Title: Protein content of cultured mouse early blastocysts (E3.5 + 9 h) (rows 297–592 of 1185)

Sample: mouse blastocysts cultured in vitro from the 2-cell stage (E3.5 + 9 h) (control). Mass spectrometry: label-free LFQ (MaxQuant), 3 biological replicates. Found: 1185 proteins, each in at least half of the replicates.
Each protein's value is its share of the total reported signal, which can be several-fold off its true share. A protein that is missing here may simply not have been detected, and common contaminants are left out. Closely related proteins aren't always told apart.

Symbol	Protein name	Share (%)	Seen in
Ezhip	EZH inhibitory protein	0.046	3/3
Ptbp1	Polypyrimidine tract-binding protein 1	0.046	3/3
Hdgf	Hepatoma-derived growth factor	0.046	3/3
Sumo2	Small ubiquitin-related modifier 2	0.046	3/3
Mtco2	Cytochrome c oxidase subunit 2	0.046	3/3
Lmnb1	Lamin-B1	0.045	3/3
Pcna	Proliferating cell nuclear antigen	0.045	3/3
Fh	Fumarate hydratase, mitochondrial	0.045	3/3
Eif2s1	Eukaryotic translation initiation factor 2 subunit 1	0.045	3/3
Pdha1	Pyruvate dehydrogenase E1 component subunit alpha, somatic form, mitochondrial	0.044	3/3
Nsfl1c	NSFL1 cofactor p47	0.044	3/3
Vdac2	Non-selective voltage-gated ion channel VDAC2	0.044	3/3
Atp5po	ATP synthase peripheral stalk subunit OSCP, mitochondrial	0.044	3/3
Khsrp	Far upstream element-binding protein 2	0.043	3/3
Mcmbp	Mini-chromosome maintenance complex-binding protein	0.043	3/3
Uqcrc1	Cytochrome b-c1 complex subunit 1, mitochondrial	0.043	3/3
Srsf2	Serine/arginine-rich splicing factor 2	0.043	3/3
Acox3	Peroxisomal acyl-coenzyme A oxidase 3	0.043	3/3
Dhx9	ATP-dependent RNA helicase A	0.043	3/3
Gmds	GDP-mannose 4,6 dehydratase	0.043	3/3
Atp1a1	Sodium/potassium-transporting ATPase subunit alpha-1	0.043	3/3
Ddx19a	ATP-dependent RNA helicase DDX19A	0.042	3/3
Psma7/Psma8	Proteasome subunit alpha type-7	0.042	3/3
Actc1/Actg2/Acta2/…	Actin, alpha cardiac muscle 1	0.042	3/3
Ctsd	Cathepsin D	0.041	3/3
Glrx	Glutaredoxin-1	0.041	3/3
Cox5a	Cytochrome c oxidase subunit 5A, mitochondrial	0.041	3/3
Cndp2	Cytosolic non-specific dipeptidase	0.041	3/3
Eif5	Eukaryotic translation initiation factor 5	0.041	3/3
Psma1	Proteasome subunit alpha type-1	0.041	3/3
Eif3a	Eukaryotic translation initiation factor 3 subunit A	0.04	3/3
Eif3b	Eukaryotic translation initiation factor 3 subunit B	0.04	3/3
Rps27	Small ribosomal subunit protein eS27	0.04	3/3
Mat2a	S-adenosylmethionine synthase isoform type-2	0.04	3/3
Gsto1	Glutathione S-transferase omega-1	0.04	3/3
Etfa	Electron transfer flavoprotein subunit alpha, mitochondrial	0.04	3/3
Ube2k	Ubiquitin-conjugating enzyme E2 K	0.04	3/3
Eif3c	Eukaryotic translation initiation factor 3 subunit C	0.04	3/3
Map4	Microtubule-associated protein 4	0.04	3/3
Otub1	Ubiquitin thioesterase OTUB1	0.04	3/3
Mthfd1	C-1-tetrahydrofolate synthase, cytoplasmic	0.039	3/3
Rpl15	Large ribosomal subunit protein eL15	0.039	3/3
Gpd2	Glycerol-3-phosphate dehydrogenase, mitochondrial	0.038	3/3
Cisd1	CDGSH iron-sulfur domain-containing protein 1	0.038	3/3
Psmb5	Proteasome subunit beta type-5	0.038	3/3
Atp5f1c	ATP synthase F(1) complex subunit gamma, mitochondrial	0.038	3/3
Fus	RNA-binding protein FUS	0.038	3/3
Hnrnpm	Heterogeneous nuclear ribonucleoprotein M	0.038	3/3
Rpl27a	Large ribosomal subunit protein uL15	0.038	3/3
Rcn1	Reticulocalbin-1	0.038	2/3
Btf3	Transcription factor BTF3	0.037	3/3
Ptma	Prothymosin alpha	0.037	3/3
Gpi	Glucose-6-phosphate isomerase	0.037	3/3
Arg2	Arginase-2, mitochondrial	0.037	3/3
Pabpc4	Polyadenylate-binding protein	0.037	3/3
Arf1/Arf3/Arf2	ADP-ribosylation factor 1	0.037	3/3
Rpl21	Large ribosomal subunit protein eL21	0.037	3/3
Tubb5	Tubulin beta-5 chain	0.037	3/3
Cycs	Cytochrome c, somatic	0.036	3/3
Dnaja2	DnaJ homolog subfamily A member 2	0.036	3/3
Rpl32	Large ribosomal subunit protein eL32	0.036	3/3
Mgst3	Glutathione S-transferase 3, mitochondrial	0.036	3/3
Ipo7	Importin-7	0.036	3/3
Anp32b	Acidic leucine-rich nuclear phosphoprotein 32 family member B	0.036	3/3
Pgk1	Phosphoglycerate kinase 1	0.036	3/3
Psmd2	26S proteasome non-ATPase regulatory subunit 2	0.035	3/3
Sypl1	Synaptophysin-like protein 1	0.035	3/3
Naxe	NAD(P)H-hydrate epimerase	0.035	3/3
Rpl30	Large ribosomal subunit protein eL30	0.035	3/3
Vapa	Vesicle-associated membrane protein-associated protein A	0.035	3/3
Pmm1	Phosphomannomutase 1	0.035	3/3
Rab11a	Ras-related protein Rab-11A	0.035	3/3
Prep	Prolyl endopeptidase	0.035	3/3
Cops4	COP9 signalosome complex subunit 4	0.034	3/3
Rps24	Small ribosomal subunit protein eS24	0.034	3/3
Pgam1	Phosphoglycerate mutase 1	0.034	3/3
Mecr	Enoyl-[acyl-carrier-protein] reductase, mitochondrial	0.034	3/3
Ranbp1	Ran-specific GTPase-activating protein	0.034	3/3
Gabarapl2	Gamma-aminobutyric acid receptor-associated protein-like 2	0.034	3/3
Ppp2r1a	Serine/threonine-protein phosphatase 2A 65 kDa regulatory subunit A alpha isoform	0.034	3/3
Atp5pb	ATP synthase peripheral stalk subunit b, mitochondrial	0.034	3/3
Calcoco2	Calcium-binding and coiled-coil domain-containing protein 2	0.033	3/3
Fbxw26	F-box and WD-40 domain protein 26	0.033	3/3
Afg3l2	Mitochondrial inner membrane m-AAA protease component AFG3L2	0.033	3/3
Psmd1	26S proteasome non-ATPase regulatory subunit 1	0.033	3/3
Pdia6	Protein disulfide-isomerase A6	0.033	3/3
Psmc1	26S proteasome regulatory subunit 4	0.033	3/3
Prdx6	Peroxiredoxin-6	0.032	3/3
Ctnna1	Catenin alpha-1	0.032	3/3
Eprs1	Bifunctional glutamate/proline--tRNA ligase	0.032	3/3
Psmd3	26S proteasome non-ATPase regulatory subunit 3	0.032	3/3
Fbp2	Fructose-1,6-bisphosphatase isozyme 2	0.032	3/3
Bcl2l10	Bcl-2-like protein 10	0.032	3/3
G3bp2	Ras GTPase-activating protein-binding protein 2	0.032	2/3
Srsf1	Serine/arginine-rich splicing factor 1	0.032	3/3
Echs1	Enoyl-CoA hydratase, mitochondrial	0.032	3/3
Caprin1	Caprin-1	0.031	3/3
Rpl24	Large ribosomal subunit protein eL24	0.031	3/3
Psmc2	26S proteasome regulatory subunit 7	0.031	3/3
Apeh	Acylamino-acid-releasing enzyme	0.031	3/3
Rpl34	Large ribosomal subunit protein eL34	0.031	2/3
H1-2	Histone H1.2	0.031	3/3
Psmd5	26S proteasome non-ATPase regulatory subunit 5	0.031	3/3
Syncrip	Heterogeneous nuclear ribonucleoprotein Q	0.03	3/3
H1-5	Histone H1.5	0.03	3/3
Cpt2	Carnitine O-palmitoyltransferase 2, mitochondrial	0.03	3/3
Taldo1	Transaldolase	0.03	3/3
Uqcrc2	Cytochrome b-c1 complex subunit 2, mitochondrial	0.03	3/3
Pdxk	Pyridoxal kinase	0.03	3/3
H2az2/H2az1	Histone H2A.V	0.03	3/3
Trim43a	Tripartite motif-containing protein 43A	0.03	3/3
Atp6v1a	V-type proton ATPase catalytic subunit A	0.03	3/3
Kars1	Lysine--tRNA ligase	0.03	3/3
Fahd2a	Oxaloacetate tautomerase Fahd2a, mitochondrial	0.03	3/3
Tmem41b	Transmembrane protein 41B	0.029	3/3
Ywhab	14-3-3 protein beta/alpha	0.029	3/3
Rpl36	Large ribosomal subunit protein eL36	0.029	3/3
Rbbp7	Histone-binding protein RBBP7	0.029	3/3
Aprt	Adenine phosphoribosyltransferase	0.029	3/3
Hmgb2	High mobility group protein B2	0.029	3/3
Gda	Guanine deaminase	0.029	3/3
H2ac20/Hist2h2aa1	Histone H2A type 2-C	0.029	3/3
Psmc5	26S proteasome regulatory subunit 8	0.028	3/3
Arfip1	Arfaptin-1	0.028	3/3
Psma5	Proteasome subunit alpha type-5	0.028	3/3
Ahsa1	Activator of 90 kDa heat shock protein ATPase homolog 1	0.028	3/3
Eloc	Elongin-C	0.028	3/3
Eea1	Early endosome antigen 1	0.028	3/3
Cdv3	Protein CDV3	0.028	3/3
Etfb	Electron transfer flavoprotein subunit beta	0.027	3/3
Sucla2	Succinate--CoA ligase [ADP-forming] subunit beta, mitochondrial	0.027	3/3
Tmem14c	Transmembrane protein 14C	0.027	3/3
Prdx3	Thioredoxin-dependent peroxide reductase, mitochondrial	0.027	3/3
Hsd17b4	Peroxisomal multifunctional enzyme type 2	0.027	3/3
Eif3l	Eukaryotic translation initiation factor 3 subunit L	0.027	3/3
Ruvbl2	RuvB-like 2	0.027	3/3
Psma3	Proteasome subunit alpha type-3	0.027	3/3
Psma4	Proteasome subunit alpha type-4	0.027	3/3
Rpl35a	Large ribosomal subunit protein eL33	0.027	3/3
Actr3	Actin-related protein 3	0.026	3/3
Aco2	Aconitate hydratase, mitochondrial	0.026	3/3
Rab7a	Ras-related protein Rab-7a	0.026	3/3
Pdcd5	Programmed cell death protein 5	0.026	3/3
Arl8b	ADP-ribosylation factor-like protein 8B	0.026	3/3
Dynll2	Dynein light chain 2, cytoplasmic	0.026	3/3
Canx	Calnexin	0.026	3/3
Snrpd3	Small nuclear ribonucleoprotein Sm D3	0.026	3/3
Dnajc7	DnaJ homolog subfamily C member 7	0.026	3/3
Eef1b	Elongation factor 1-beta	0.025	3/3
H1-4	Histone H1.4	0.025	3/3
Rcc2	Protein RCC2	0.025	3/3
Cox6c	Cytochrome c oxidase subunit 6C	0.025	3/3
Zfc3h1	Zinc finger, C3H1-type containing	0.025	2/3
Hnrnpl	Heterogeneous nuclear ribonucleoprotein L	0.025	3/3
Nucb1	Nucleobindin-1	0.025	2/3
Tuba3a	Tubulin alpha-3 chain	0.025	3/3
Ctnnb1	Catenin beta-1	0.025	3/3
Copa	Coatomer subunit alpha	0.025	3/3
Tomm34	Mitochondrial import receptor subunit TOM34	0.025	3/3
Mif	Macrophage migration inhibitory factor	0.025	3/3
Smarca5	SWI/SNF-related matrix-associated actin-dependent regulator of chromatin subfamily A member 5	0.025	3/3
C1qbp	Complement component 1 Q subcomponent-binding protein, mitochondrial	0.024	3/3
Rpn1	Dolichyl-diphosphooligosaccharide--protein glycosyltransferase subunit 1	0.024	3/3
Dnaja4	DnaJ homolog subfamily A member 4	0.024	3/3
Rps26	Small ribosomal subunit protein eS26	0.024	3/3
Miox	Inositol oxygenase	0.024	2/3
Srsf6	Serine/arginine-rich splicing factor 6	0.024	3/3
Coro1c	Coronin-1C	0.024	3/3
Eif3e	Eukaryotic translation initiation factor 3 subunit E	0.024	3/3
Xpo1	Exportin-1	0.024	3/3
Arpc4	Actin-related protein 2/3 complex subunit 4	0.024	3/3
Dync1h1	Cytoplasmic dynein 1 heavy chain 1	0.024	3/3
Cnbp	CCHC-type zinc finger nucleic acid binding protein	0.023	3/3
Uchl3/Uchl4	Ubiquitin carboxyl-terminal hydrolase isozyme L3	0.023	3/3
Ube2n	Ubiquitin-conjugating enzyme E2 N	0.023	3/3
Rps28	Small ribosomal subunit protein eS28	0.023	3/3
Rrm2	Ribonucleoside-diphosphate reductase subunit M2	0.023	3/3
Rangap1	Ran GTPase-activating protein 1	0.023	3/3
Psmc4	26S proteasome regulatory subunit 6B	0.023	3/3
Ogdhl	2-oxoglutarate dehydrogenase-like, mitochondrial	0.023	3/3
Hnrnph1	Heterogeneous nuclear ribonucleoprotein H	0.023	3/3
Nolc1	Nucleolar and coiled-body phosphoprotein 1	0.023	3/3
Erh	Enhancer of rudimentary homolog	0.023	3/3
Tpd52	Tumor protein D52	0.022	3/3
Mcm2	DNA replication licensing factor MCM2	0.022	3/3
Tbc1d15	TBC1 domain family member 15	0.022	3/3
Atp6v1b2	V-type proton ATPase subunit B, brain isoform	0.022	3/3
Clic4	Chloride intracellular channel protein 4	0.022	3/3
Rac1/Rac2/Rac3	Ras-related C3 botulinum toxin substrate 1	0.022	3/3
Prpf19	Pre-mRNA-processing factor 19	0.022	3/3
Elob	Elongin-B	0.022	3/3
Cdk1	Cyclin-dependent kinase 1	0.022	3/3
Psma6	Proteasome subunit alpha type-6	0.021	3/3
Lrpprc	Leucine-rich PPR motif-containing protein, mitochondrial	0.021	3/3
Rnf114	E3 ubiquitin-protein ligase RNF114	0.021	3/3
Eif3i	Eukaryotic translation initiation factor 3 subunit I	0.021	3/3
Rtn4	Reticulon-4	0.021	3/3
Carhsp1	Calcium-regulated heat stable protein 1	0.021	3/3
Atp5me	ATP synthase F(0) complex subunit e, mitochondrial	0.021	3/3
Qars1	Glutamine--tRNA ligase	0.021	3/3
Nub1	NEDD8 ultimate buster 1	0.021	3/3
Ndufa4	Cytochrome c oxidase subunit NDUFA4	0.021	3/3
Copb1	Coatomer subunit beta	0.021	3/3
Rab2a/Rab2b	Ras-related protein Rab-2A	0.021	3/3
Gatd3	Glutamine amidotransferase-like class 1 domain-containing protein 3, mitochondrial	0.02	3/3
Rps15	Small ribosomal subunit protein uS19	0.02	3/3
Strap	Serine-threonine kinase receptor-associated protein	0.02	3/3
Ap1b1	AP-1 complex subunit beta-1	0.02	3/3
Rpl36a	Large ribosomal subunit protein eL42	0.02	3/3
Capzb	F-actin-capping protein subunit beta	0.02	3/3
Rpl38	Large ribosomal subunit protein eL38	0.02	3/3
Ada	Adenosine deaminase	0.02	3/3
Ubxn1	UBX domain-containing protein 1	0.02	3/3
Psmb6	Proteasome subunit beta type-6	0.02	3/3
Mapre1	Microtubule-associated protein RP/EB family member 1	0.02	3/3
Rad23b	UV excision repair protein RAD23 homolog B	0.02	3/3
Dppa3	Developmental pluripotency-associated protein 3	0.019	3/3
Ruvbl1	RuvB-like 1	0.019	2/3
Idh3b	Isocitrate dehydrogenase	0.019	3/3
Srm	Spermidine synthase	0.019	3/3
Myh10	Myosin-10	0.019	3/3
Dnm1l	Dynamin-1-like protein	0.019	3/3
Dstn	Destrin	0.019	3/3
Arcn1	Coatomer subunit delta	0.019	3/3
Ube2l3	Ubiquitin-conjugating enzyme E2 L3	0.019	3/3
Nlrp4b	NACHT, LRR and PYD domains-containing protein 4B	0.019	3/3
Parp1	Poly [ADP-ribose] polymerase 1	0.019	3/3
Rhoa/Rhoc	Transforming protein RhoA	0.019	3/3
Daglb	Diacylglycerol lipase-beta	0.019	3/3
Idh1	Isocitrate dehydrogenase [NADP] cytoplasmic	0.018	3/3
Rpl35	Large ribosomal subunit protein uL29	0.018	2/3
Srsf3	Serine/arginine-rich splicing factor 3	0.018	3/3
Timm44	Mitochondrial import inner membrane translocase subunit TIM44	0.018	3/3
Fabp3	Fatty acid-binding protein, heart	0.018	3/3
Rgn	Regucalcin	0.018	3/3
Adprh	ADP-ribosylhydrolase ARH1	0.018	3/3
Atp5pd	ATP synthase peripheral stalk subunit d, mitochondrial	0.018	3/3
Chdh	Choline dehydrogenase, mitochondrial	0.018	3/3
Psmc3	26S proteasome regulatory subunit 6A	0.018	3/3
Psmd14	26S proteasome non-ATPase regulatory subunit 14	0.018	3/3
Prps1/Prps2	Ribose-phosphate pyrophosphokinase 1	0.018	3/3
Cdc42	Cell division control protein 42 homolog	0.018	3/3
Myl12b/Myl9	Myosin regulatory light chain 12B	0.018	3/3
Snx5	Sorting nexin-5	0.018	3/3
Ube2v2	Ubiquitin-conjugating enzyme E2 variant 2	0.018	3/3
Mcm6	DNA replication licensing factor MCM6	0.018	3/3
Atic	Bifunctional purine biosynthesis protein ATIC	0.017	2/3
Cnn3	Calponin-3	0.017	3/3
Txnrd1	Thioredoxin reductase 1, cytoplasmic	0.017	3/3
Supt16h	FACT complex subunit SPT16	0.017	3/3
Fbl	rRNA 2'-O-methyltransferase fibrillarin	0.017	3/3
Ywhah	14-3-3 protein eta	0.017	3/3
Srsf7	Serine/arginine-rich splicing factor 7	0.017	3/3
Stoml2	Stomatin-like protein 2, mitochondrial	0.017	3/3
Mfge8	Lactadherin	0.017	3/3
Atp2a2	Sarcoplasmic/endoplasmic reticulum calcium ATPase 2	0.017	3/3
Cyb5r3	NADH-cytochrome b5 reductase 3	0.017	3/3
Txnl1	Thioredoxin-like protein 1	0.017	3/3
Aldh4a1	Delta-1-pyrroline-5-carboxylate dehydrogenase, mitochondrial	0.017	3/3
Slc25a15	Mitochondrial ornithine transporter 1	0.017	2/3
Usp5	Ubiquitin carboxyl-terminal hydrolase 5	0.017	3/3
Nop56	Nucleolar protein 56	0.017	3/3
Snrpa	U1 small nuclear ribonucleoprotein A	0.017	3/3
Gldc	Glycine dehydrogenase (decarboxylating), mitochondrial	0.017	2/3
Psmd9	26S proteasome non-ATPase regulatory subunit 9	0.016	3/3
Akr7a2	Aflatoxin B1 aldehyde reductase member 2	0.016	3/3
Txn	Thioredoxin	0.016	3/3
Paics	Bifunctional phosphoribosylaminoimidazole carboxylase/phosphoribosylaminoimidazole succinocarboxamide synthetase	0.016	3/3
Cap1	Adenylyl cyclase-associated protein 1	0.016	3/3
Atp5mf	ATP synthase F(0) complex subunit f, mitochondrial	0.016	3/3
Epcam	Epithelial cell adhesion molecule	0.016	3/3
Hsd17b10	3-hydroxyacyl-CoA dehydrogenase type-2	0.016	3/3
Mcm5	DNA replication licensing factor MCM5	0.016	3/3
Nap1l1	Nucleosome assembly protein 1-like 1	0.016	3/3
Cops7a	COP9 signalosome complex subunit 7a	0.016	3/3
Hadhb	Trifunctional enzyme subunit beta, mitochondrial	0.016	3/3
Aimp1	Aminoacyl tRNA synthase complex-interacting multifunctional protein 1	0.016	3/3
Lamp1	Lysosome-associated membrane glycoprotein 1	0.016	3/3
Eif3f	Eukaryotic translation initiation factor 3 subunit F	0.016	3/3
Atp5pf	ATP synthase peripheral stalk subunit F6, mitochondrial	0.016	3/3
Nop58	Nucleolar protein 58	0.016	3/3
Rab1b	Ras-related protein Rab-1B	0.016	3/3
Pabpn1	Polyadenylate-binding protein 2	0.015	3/3
Cyc1	Cytochrome c1, heme protein, mitochondrial	0.015	3/3
Tmed10	Transmembrane emp24 domain-containing protein 10	0.015	3/3
Pdhx	Pyruvate dehydrogenase protein X component, mitochondrial	0.015	2/3
Tardbp	TAR DNA-binding protein 43	0.015	3/3
Usp14	Ubiquitin carboxyl-terminal hydrolase 14	0.015	3/3
Hadh	Hydroxyacyl-coenzyme A dehydrogenase, mitochondrial	0.015	3/3
Plin3	Perilipin-3	0.015	3/3
Parl	Presenilin-associated rhomboid-like protein, mitochondrial	0.015	3/3
Adk	Adenosine kinase	0.015	3/3
Psmb1	Proteasome subunit beta type-1	0.015	3/3
Psmc6	26S proteasome regulatory subunit 10B	0.015	2/3
Psmb3	Proteasome subunit beta type-3	0.015	3/3
Pcbp2/Pcbp3	Poly(rC)-binding protein 2	0.015	3/3